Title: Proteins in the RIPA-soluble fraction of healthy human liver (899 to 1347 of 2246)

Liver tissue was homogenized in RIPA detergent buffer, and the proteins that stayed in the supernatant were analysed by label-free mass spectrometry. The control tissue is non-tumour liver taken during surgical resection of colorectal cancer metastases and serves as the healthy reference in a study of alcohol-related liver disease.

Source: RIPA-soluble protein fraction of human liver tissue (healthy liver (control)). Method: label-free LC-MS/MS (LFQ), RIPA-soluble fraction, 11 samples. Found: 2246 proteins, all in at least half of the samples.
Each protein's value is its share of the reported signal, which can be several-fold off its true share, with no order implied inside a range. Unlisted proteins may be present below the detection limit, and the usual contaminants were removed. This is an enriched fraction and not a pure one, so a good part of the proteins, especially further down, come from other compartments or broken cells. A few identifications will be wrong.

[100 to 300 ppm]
Gene	Name
AARS1	Alanine--tRNA ligase, cytoplasmic
ABHD10	Palmitoyl-protein thioesterase ABHD10, mitochondrial
ACSM5	Acyl-coenzyme A synthetase ACSM5, mitochondrial
ACTR2	Actin-related protein 2
AGXT2	Alanine--glyoxylate aminotransferase 2, mitochondrial
AK1	Adenylate kinase isoenzyme 1
ALYREF	THO complex subunit 4
AMT	Aminomethyltransferase, mitochondrial
ANPEP	Aminopeptidase N
AOC3	Amine oxidase [copper-containing] 3
AP1G1	AP-1 complex subunit gamma-1
AP2M1	AP-2 complex subunit mu
APRT	Adenine phosphoribosyltransferase
ARCN1	Coatomer subunit delta
BCKDHA	2-oxoisovalerate dehydrogenase subunit alpha, mitochondrial
BSG	Basigin
CALU	Calumenin
CAPZA1	F-actin-capping protein subunit alpha-1
CAV1	Caveolin-1
CBR4	3-oxoacyl-[acyl-carrier-protein] reductase
CCT3	T-complex protein 1 subunit gamma
CCT7	T-complex protein 1 subunit eta
CD59	CD59 glycoprotein
CD81	CD81 antigen
CFHR1	Complement factor H-related protein 1
CNPY2	Protein canopy homolog 2
COL18A1	Collagen alpha-1(XVIII) chain
COPA	Coatomer subunit alpha
COQ9	Ubiquinone biosynthesis protein COQ9, mitochondrial
CTNNB1	Catenin beta-1
CYB5B	Cytochrome b5 type B
CYC1	Cytochrome c1, heme protein, mitochondrial
CYP3A5	Cytochrome P450 3A5
DARS1	Aspartate--tRNA ligase, cytoplasmic
DDB1	DNA damage-binding protein 1
DDRGK1	DDRGK domain-containing protein 1
DECR2	Peroxisomal 2,4-dienoyl-CoA reductase [(3E)-enoyl-CoA-producing]
DHRS7	Dehydrogenase/reductase SDR family member 7
DPP4	Dipeptidyl peptidase 4
EIF2S1	Eukaryotic translation initiation factor 2 subunit 1
EIF3C/EIF3CL	Eukaryotic translation initiation factor 3 subunit C
EIF4A3	Eukaryotic initiation factor 4A-III
FECH	Ferrochelatase, mitochondrial
FERMT2	Fermitin family homolog 2
FGGY	FGGY carbohydrate kinase domain-containing protein
FNDC3A	Fibronectin type-III domain-containing protein 3A
FTL	Ferritin light chain
FXYD1	Phospholemman
GCHFR	GTP cyclohydrolase 1 feedback regulatory protein
GCLC	Glutamate--cysteine ligase catalytic subunit
GCSH	Glycine cleavage system H protein, mitochondrial
GGT5	Glutathione hydrolase 5 proenzyme
GPT2	Alanine aminotransferase 2
GSN	Gelsolin
GSS	Glutathione synthetase
GSTM1	Glutathione S-transferase Mu 1
GSTM5	Glutathione S-transferase Mu 5
GYS2	Glycogen [starch] synthase, liver
HEBP2	Heme-binding protein 2
HMGB2	High mobility group protein B2
HRG	Histidine-rich glycoprotein
IGHM	Immunoglobulin heavy constant mu
KARS1	Lysine--tRNA ligase
KDSR	3-ketodihydrosphingosine reductase
KHSRP	Far upstream element-binding protein 2
KMO	Kynurenine 3-monooxygenase
LACTB	Serine beta-lactamase-like protein LACTB, mitochondrial
LASP1	LIM and SH3 domain protein 1
LTF	Lactotransferrin
LYPLA1	Acyl-protein thioesterase 1
MACROH2A1	Core histone macro-H2A.1
MANF	Mesencephalic astrocyte-derived neurotrophic factor
MAT2B	Methionine adenosyltransferase 2 subunit beta
MCEE	Methylmalonyl-CoA epimerase, mitochondrial
MLYCD	Malonyl-CoA decarboxylase, mitochondrial
MPDZ	Multiple PDZ domain protein
MTHFS	5-formyltetrahydrofolate cyclo-ligase
MTPN	Myotrophin
MYL9	Myosin regulatory light polypeptide 9
MYO1B	Unconventional myosin-Ib
NDUFA2	NADH dehydrogenase [ubiquinone] 1 alpha subcomplex subunit 2
NDUFS3	NADH dehydrogenase [ubiquinone] iron-sulfur protein 3, mitochondrial
NEDD8	Ubiquitin-like protein NEDD8
NIT1	Deaminated glutathione amidase
NUCB1	Nucleobindin-1
NUDT5	ADP-sugar pyrophosphatase
NUMA1	Nuclear mitotic apparatus protein 1
OCIAD2	OCIA domain-containing protein 2
OPLAH	5-oxoprolinase
PA2G4	Proliferation-associated protein 2G4
PCMT1	Protein-L-isoaspartate(D-aspartate) O-methyltransferase
PDHB	Pyruvate dehydrogenase E1 component subunit beta, mitochondrial
PDLIM5	PDZ and LIM domain protein 5
PDXK	Pyridoxal kinase
PGLS	6-phosphogluconolactonase
PHKB	Phosphorylase b kinase regulatory subunit beta
PLA2G12B	Group XIIB secretory phospholipase A2-like protein
PON2	Serum paraoxonase/arylesterase 2
PRELP	Prolargin
PSMB2	Proteasome subunit beta type-2
PSMB8	Proteasome subunit beta type-8
PSMD2	26S proteasome non-ATPase regulatory subunit 2
PSMD6	26S proteasome non-ATPase regulatory subunit 6
PTBP1	Polypyrimidine tract-binding protein 1
PZP	Pregnancy zone protein
RAB10	Ras-related protein Rab-10
RAB2A	Ras-related protein Rab-2A
RARS1	Arginine--tRNA ligase, cytoplasmic
RCN1	Reticulocalbin-1
RHOC	Rho-related GTP-binding protein RhoC
RPL28	Large ribosomal subunit protein eL28
RPS15A	Small ribosomal subunit protein uS8
RPS16	Small ribosomal subunit protein uS9
SAMM50	Sorting and assembly machinery component 50 homolog
SAR1B	Small COPII coat GTPase SAR1B
SAT2	Thialysine N-epsilon-acetyltransferase
SCO1	Protein SCO1 homolog, mitochondrial
SEC23A	Protein transport protein Sec23A
SGPL1	Sphingosine-1-phosphate lyase 1
SLC25A11	Mitochondrial 2-oxoglutarate/malate carrier protein
SLC37A4	Glucose-6-phosphate exchanger SLC37A4
SORBS2	Sorbin and SH3 domain-containing protein 2
SPR	Sepiapterin reductase
SPTB	Spectrin beta chain, erythrocytic
SRP9	Signal recognition particle 9 kDa protein
SSBP1	Single-stranded DNA-binding protein, mitochondrial
TAGLN	Transgelin
TAGLN2	Transgelin-2
TCP1	T-complex protein 1 subunit alpha
TFG	Protein TFG
TGFBI	Transforming growth factor-beta-induced protein ig-h3
TIMM13	Mitochondrial import inner membrane translocase subunit Tim13
TM7SF2	Delta(14)-sterol reductase TM7SF2
TMED5	Transmembrane emp24 domain-containing protein 5
TMED9	Transmembrane emp24 domain-containing protein 9
TNXB	Tenascin-X
TOMM70	Mitochondrial import receptor subunit TOM70
TRAP1	Heat shock protein 75 kDa, mitochondrial
TXN2	Thioredoxin, mitochondrial
TXNL1	Thioredoxin-like protein 1
UGGT1	UDP-glucose:glycoprotein glucosyltransferase 1
UQCRB	Cytochrome b-c1 complex subunit 7
VAPA	Vesicle-associated membrane protein-associated protein A
XRCC5	X-ray repair cross-complementing protein 5
XRCC6	X-ray repair cross-complementing protein 6

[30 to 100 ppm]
Gene	Name
A1BG	Alpha-1B-glycoprotein
A1CF	APOBEC1 complementation factor
ABCB11	Bile salt export pump
ACACB	Acetyl-CoA carboxylase 2
ACAD9	Complex I assembly factor ACAD9, mitochondrial
ACLY	ATP-citrate synthase
ACSL3	Fatty acid CoA ligase Acsl3
ACSS2	Acetyl-coenzyme A synthetase, cytoplasmic
ACTR1A	Alpha-centractin
ACTR1B	Beta-centractin
ADHFE1	Hydroxyacid-oxoacid transhydrogenase, mitochondrial
AFG3L2	Mitochondrial inner membrane m-AAA protease component AFG3L2
AFMID	Kynurenine formamidase
AHSG	Alpha-2-HS-glycoprotein
AIG1	Androgen-induced gene 1 protein
AIMP1	Aminoacyl tRNA synthase complex-interacting multifunctional protein 1
AMBP	Protein AMBP
ANP32A	Acidic leucine-rich nuclear phosphoprotein 32 family member A
ANXA11	Annexin A11
AP1B1	AP-1 complex subunit beta-1
AP2A2	AP-2 complex subunit alpha-2
AP2B1	AP-2 complex subunit beta
ARPC1A	Actin-related protein 2/3 complex subunit 1A
ARPC2	Actin-related protein 2/3 complex subunit 2
ARPC3	Actin-related protein 2/3 complex subunit 3
ARPC5	Actin-related protein 2/3 complex subunit 5
ATAD3A	ATPase family AAA domain-containing protein 3A
ATIC	Bifunctional purine biosynthesis protein ATIC
ATP2B4	Plasma membrane calcium-transporting ATPase 4
ATP6V1B2	V-type proton ATPase subunit B, brain isoform
AZGP1	Zinc-alpha-2-glycoprotein
BANF1	Barrier-to-autointegration factor
BASP1	Brain acid soluble protein 1
BBOX1	Gamma-butyrobetaine dioxygenase
BPNT1	3'(2'),5'-bisphosphate nucleotidase 1
BST2	Bone marrow stromal antigen 2
C1QBP	Complement component 1 Q subcomponent-binding protein, mitochondrial
C8orf82	UPF0598 protein C8orf82
C9	Complement component C9
CAMP	Cathelicidin antimicrobial peptide
CAND1	Cullin-associated NEDD8-dissociated protein 1
CAPN1	Calpain-1 catalytic subunit
CAPNS1	Calpain small subunit 1
CAPZA2	F-actin-capping protein subunit alpha-2
CARHSP1	Calcium-regulated heat-stable protein 1
CAST	Calpastatin
CBX3	Chromobox protein homolog 3
CCT6A	T-complex protein 1 subunit zeta
CD14	Monocyte differentiation antigen CD14
CD163	Scavenger receptor cysteine-rich type 1 protein M130
CDC37	Hsp90 co-chaperone Cdc37
CFHR5	Complement factor H-related protein 5
CISD2	CDGSH iron-sulfur domain-containing protein 2
CISD3	CDGSH iron-sulfur domain-containing protein 3, mitochondrial
CLTB	Clathrin light chain B
CMAS	N-acylneuraminate cytidylyltransferase
CNP	2',3'-cyclic-nucleotide 3'-phosphodiesterase
COASY	Bifunctional coenzyme A synthase
COL1A1	Collagen alpha-1(I) chain
COL3A1	Collagen alpha-1(III) chain
COL6A2	Collagen alpha-2(VI) chain
COPB1	Coatomer subunit beta
COPG1	Coatomer subunit gamma-1
COPZ1	Coatomer subunit zeta-1
COQ5	2-methoxy-6-polyprenyl-1,4-benzoquinol methylase, mitochondrial
CORO1A	Coronin-1A
CORO1B	Coronin-1B
CORO1C	Coronin-1C
COX7A2	Cytochrome c oxidase subunit 7A2, mitochondrial
CPOX	Oxygen-dependent coproporphyrinogen-III oxidase, mitochondrial
CPPED1	Serine/threonine-protein phosphatase CPPED1
CTNND1	Catenin delta-1
CTSH	Pro-cathepsin H
CUTA	Protein CutA
CYP27A1	Sterol 26-hydroxylase, mitochondrial
CYP2D6/CYP2D7	Cytochrome P450 2D6
CZIB	CXXC motif containing zinc binding protein
DCTN1	Dynactin subunit 1
DDAH2	Putative hydrolase DDAH2
DHCR24	Delta(24)-sterol reductase
DLAT	Dihydrolipoyllysine-residue acetyltransferase component of pyruvate dehydrogenase complex, mitochondrial
DLG2	Disks large homolog 2
DNAJA1	DnaJ homolog subfamily A member 1
DNAJA2	DnaJ homolog subfamily A member 2
DNAJC3	DnaJ homolog subfamily C member 3
DNPH1	5-hydroxymethyl-dUMP N-hydrolase
DPYD	Dihydropyrimidine dehydrogenase [NADP(+)]
DSTN	Destrin
DYNC1H1	Cytoplasmic dynein 1 heavy chain 1
EDF1	Endothelial differentiation-related factor 1
EIF2S3/EIF2S3B	Eukaryotic translation initiation factor 2 subunit 3
EIF3H	Eukaryotic translation initiation factor 3 subunit H
EIF3I	Eukaryotic translation initiation factor 3 subunit I
EIF3L	Eukaryotic translation initiation factor 3 subunit L
ELAVL1	ELAV-like protein 1
EPRS1	Bifunctional glutamate/proline--tRNA ligase
ERAP1	Endoplasmic reticulum aminopeptidase 1
ERO1A	ERO1-like protein alpha
EWSR1	RNA-binding protein EWS
F9	Coagulation factor IX
FAM162A	Protein FAM162A
FBL	rRNA 2'-O-methyltransferase fibrillarin
FDXR	NADPH:adrenodoxin oxidoreductase, mitochondrial
FKBP3	Peptidyl-prolyl cis-trans isomerase FKBP3
FKBP4	Peptidyl-prolyl cis-trans isomerase FKBP4
FN3K	Fructosamine-3-kinase
FN3KRP	Ketosamine-3-kinase
FSCN1	Fascin
FUBP1	Far upstream element-binding protein 1
FUS	RNA-binding protein FUS
GART	Trifunctional purine biosynthetic protein adenosine-3
GBP1	Guanylate-binding protein 1
GCLM	Glutamate--cysteine ligase regulatory subunit
GFUS	GDP-L-fucose synthase
GGCT	Gamma-glutamylcyclotransferase
GLB1	Beta-galactosidase
GLYATL1	Glycine N-acyltransferase-like protein 1
GMFB	Glia maturation factor beta
GMPPB	Mannose-1-phosphate guanylyltransferase catalytic subunit beta
GMPR2	GMP reductase 2
GNAO1	Guanine nucleotide-binding protein G(o) subunit alpha
GNPNAT1	Glucosamine 6-phosphate N-acetyltransferase
GPS1	COP9 signalosome complex subunit 1
GPX1	Glutathione peroxidase 1
GRN	Progranulin
GRPEL1	GrpE protein homolog 1, mitochondrial
HACL1	2-hydroxyacyl-CoA lyase 1
HAL	Histidine ammonia-lyase
HLA-DRA	HLA class II histocompatibility antigen, DR alpha chain
HNRNPH3	Heterogeneous nuclear ribonucleoprotein H3
HNRNPM	Heterogeneous nuclear ribonucleoprotein M
HNRNPUL2	Heterogeneous nuclear ribonucleoprotein U-like protein 2
HP1BP3	Heterochromatin protein 1-binding protein 3
HPRT1	Hypoxanthine-guanine phosphoribosyltransferase
HSPG2	Basement membrane-specific heparan sulfate proteoglycan core protein
IARS2	Isoleucine--tRNA ligase, mitochondrial
IGHV1-69D/IGHV1-69	Immunoglobulin heavy variable 1-69D
IGHV3-7/IGHV3-21/IGHV3-48/…	Immunoglobulin heavy variable 3-7
IGHV3-74	Immunoglobulin heavy variable 3-74
ILF2	Interleukin enhancer-binding factor 2
ILF3	Interleukin enhancer-binding factor 3
ISOC2	Isochorismatase domain-containing protein 2
IST1	IST1 homolog
ITIH1	Inter-alpha-trypsin inhibitor heavy chain H1
ITIH4	Inter-alpha-trypsin inhibitor heavy chain H4
KGD4	Alpha-ketoglutarate dehydrogenase component 4
KPNB1	Importin subunit beta-1
KTN1	Kinectin
KYNU	Kynureninase
LACTB2	Endoribonuclease LACTB2
LGALS3BP	Galectin-3-binding protein
LGMN	Legumain
LIMS2	LIM and senescent cell antigen-like-containing domain protein 2
LONP1	Lon protease homolog, mitochondrial
LPA	Apolipoprotein(a)
LPCAT3	Lysophospholipid acyltransferase 5
LRP1	Prolow-density lipoprotein receptor-related protein 1
LRPPRC	Leucine-rich PPR motif-containing protein, mitochondrial
MACROD1	ADP-ribose glycohydrolase MACROD1
MATR3	Matrin-3
MBL2	Mannose-binding protein C
MCCC1	Methylcrotonoyl-CoA carboxylase subunit alpha, mitochondrial
MESD	LRP chaperone MESD
MGLL	Monoglyceride lipase
MGST3	Glutathione S-transferase 3, mitochondrial
MIA3	Transport and Golgi organization protein 1 homolog
MIX23	Protein MIX23
MMAB	Corrinoid adenosyltransferase MMAB
MOGS	Mannosyl-oligosaccharide glucosidase
MOV10	Helicase MOV-10
MPC2	Mitochondrial pyruvate carrier 2
MRC1	Macrophage mannose receptor 1
MT-ATP8	ATP synthase F(0) complex subunit 8
MT1F	Metallothionein-1F
MTDH	Protein LYRIC
MYO1C	Unconventional myosin-Ic
NAGA	Alpha-N-acetylgalactosaminidase
NAMPT	Nicotinamide phosphoribosyltransferase
NDUFA11	NADH dehydrogenase [ubiquinone] 1 alpha subcomplex subunit 11
NDUFA5	NADH dehydrogenase [ubiquinone] 1 alpha subcomplex subunit 5
NDUFA7	NADH dehydrogenase [ubiquinone] 1 alpha subcomplex subunit 7
NDUFA8	NADH dehydrogenase [ubiquinone] 1 alpha subcomplex subunit 8
NDUFA9	NADH dehydrogenase [ubiquinone] 1 alpha subcomplex subunit 9, mitochondrial
NDUFB4	NADH dehydrogenase [ubiquinone] 1 beta subcomplex subunit 4
NDUFB5	NADH dehydrogenase [ubiquinone] 1 beta subcomplex subunit 5, mitochondrial
NDUFB7	NADH dehydrogenase [ubiquinone] 1 beta subcomplex subunit 7
NDUFB9	NADH dehydrogenase [ubiquinone] 1 beta subcomplex subunit 9
NDUFC2/NDUFC2-KCTD14	NADH dehydrogenase [ubiquinone] 1 subunit C2
NHERF2	Na(+)/H(+) exchange regulatory cofactor NHE-RF2
NSDHL	Sterol-4-alpha-carboxylate 3-dehydrogenase, decarboxylating
NUDC	Nuclear migration protein nudC
NUTF2	Nuclear transport factor 2
OCIAD1	OCIA domain-containing protein 1
OSBP	Oxysterol-binding protein 1
PABPC1/PABPC3	Polyadenylate-binding protein 1
PABPC4	Polyadenylate-binding protein 4
PACSIN3	Protein kinase C and casein kinase substrate in neurons protein 3
PAFAH1B1	Platelet-activating factor acetylhydrolase IB subunit beta
PDCD6IP	Programmed cell death 6-interacting protein
PDHA1	Pyruvate dehydrogenase E1 component subunit alpha, somatic form, mitochondrial
PDZK1	Na(+)/H(+) exchange regulatory cofactor NHE-RF3
PGAM5	Serine/threonine-protein phosphatase PGAM5, mitochondrial
PGM3	Phosphoacetylglucosamine mutase
PITPNB	Phosphatidylinositol transfer protein beta isoform
PLPBP	Pyridoxal phosphate homeostasis protein
PNP	Purine nucleoside phosphorylase
PPA2	Inorganic pyrophosphatase 2, mitochondrial
PPL	Periplakin
PPP1CA	Serine/threonine-protein phosphatase PP1-alpha catalytic subunit
PPP1CB	Serine/threonine-protein phosphatase PP1-beta catalytic subunit
PREP	Prolyl endopeptidase
PRKAA1	5'-AMP-activated protein kinase catalytic subunit alpha-1
PRKACA/PRKACB	cAMP-dependent protein kinase catalytic subunit alpha
PRKAR1A	cAMP-dependent protein kinase type I-alpha regulatory subunit
PRKAR2A	cAMP-dependent protein kinase type II-alpha regulatory subunit
PRODH2	Hydroxyproline dehydrogenase
PRPS1	Ribose-phosphate pyrophosphokinase 1
PRPS2	Ribose-phosphate pyrophosphokinase 2
PRPSAP1	Phosphoribosyl pyrophosphate synthase-associated protein 1
PRPSAP2	Phosphoribosyl pyrophosphate synthase-associated protein 2
PRXL2A	Peroxiredoxin-like 2A
PSMB3	Proteasome subunit beta type-3
PSMC2	26S proteasome regulatory subunit 7
PSMD1	26S proteasome non-ATPase regulatory subunit 1
PSMD7	26S proteasome non-ATPase regulatory subunit 7
PTRH2	Peptidyl-tRNA hydrolase 2, mitochondrial
PYM1	Partner of Y14 and mago
RAB18	Ras-related protein Rab-18
RAB5A	Ras-related protein Rab-5A
RAB5B	Ras-related protein Rab-5B
RAB5C	Ras-related protein Rab-5C
RAD23A	UV excision repair protein RAD23 homolog A
RBKS	Ribokinase
RBMX	RNA-binding motif protein, X chromosome
RETSAT	All-trans-retinol 13,14-reductase
RNASE2	Non-secretory ribonuclease
RNPEP	Aminopeptidase B
RPA1	Replication protein A 70 kDa DNA-binding subunit
RPL29	Large ribosomal subunit protein eL29
RPL36A	Large ribosomal subunit protein eL42
RTCB	RNA-splicing ligase RtcB homolog
SAR1A	Small COPII coat GTPase SAR1A
SBDS	Ribosome maturation protein SBDS
SCLY	Selenocysteine lyase
SCRN2	Secernin-2
SDHD	Succinate dehydrogenase [ubiquinone] cytochrome b small subunit, mitochondrial
SEC22B	Vesicle-trafficking protein SEC22b
SEC23B	Protein transport protein Sec23B
SEC61B	Protein transport protein Sec61 subunit beta
SEL1L	Protein sel-1 homolog 1
SEPTIN2	Septin-2
SEPTIN7	Septin-7
SEPTIN9	Septin-9
SERPING1	Plasma protease C1 inhibitor
SF3B1	Splicing factor 3B subunit 1
SH3BGRL	Adapter SH3BGRL
SLC25A18	Mitochondrial glutamate carrier 2
SLC25A22	Mitochondrial glutamate carrier 1
SLC38A3	Sodium-coupled neutral amino acid transporter 3
SLC39A14	Metal cation symporter ZIP14
SLC39A7	Zinc transporter SLC39A7
SLC4A1	Band 3 anion transport protein
SLCO1B1	Solute carrier organic anion transporter family member 1B1
SNRPD2	Small nuclear ribonucleoprotein Sm D2
SNTB1	Beta-1-syntrophin
SNX2	Sorting nexin-2
SPCS2	Signal peptidase complex subunit 2
SRI	Sorcin
SRP14	Signal recognition particle 14 kDa protein
SRPRA	Signal recognition particle receptor subunit alpha
SRSF1	Serine/arginine-rich splicing factor 1
SRSF6	Serine/arginine-rich splicing factor 6
SSR3	Translocon-associated protein subunit gamma
STBD1	Starch-binding domain-containing protein 1
STIP1	Stress-induced-phosphoprotein 1
STOML2	Stomatin-like protein 2, mitochondrial
STT3B	Dolichyl-diphosphooligosaccharide--protein glycosyltransferase subunit STT3B
SUB1	Activated RNA polymerase II transcriptional coactivator p15
SUCLA2	Succinate--CoA ligase [ADP-forming] subunit beta, mitochondrial
SURF4	Surfeit locus protein 4
TACO1	Translational activator of cytochrome c oxidase 1
TARS1	Threonine--tRNA ligase 1, cytoplasmic
TECR	Very-long-chain enoyl-CoA reductase
THOP1	Thimet oligopeptidase
TIMM9	Mitochondrial import inner membrane translocase subunit Tim9
TLN2	Talin-2
TM9SF2	Transmembrane 9 superfamily member 2
TMED2	Transmembrane emp24 domain-containing protein 2
TOP1	DNA topoisomerase 1
TPP2	Tripeptidyl-peptidase 2
TTC36	Tetratricopeptide repeat protein 36
U2AF2	Splicing factor U2AF 65 kDa subunit
UBE2L3/UBE2L5	Ubiquitin-conjugating enzyme E2 L3
UBE2V1	Ubiquitin-conjugating enzyme E2 variant 1
UBXN4	UBX domain-containing protein 4
UGT2A3	UDP-glucuronosyltransferase 2A3
UQCRQ	Cytochrome b-c1 complex subunit 8
UROD	Uroporphyrinogen decarboxylase
USP14	Ubiquitin carboxyl-terminal hydrolase 14
USP5	Ubiquitin carboxyl-terminal hydrolase 5
VARS1	Valine--tRNA ligase
VPS29	Vacuolar protein sorting-associated protein 29
XYLB	Xylulose kinase
YTHDF3	YTH domain-containing family protein 3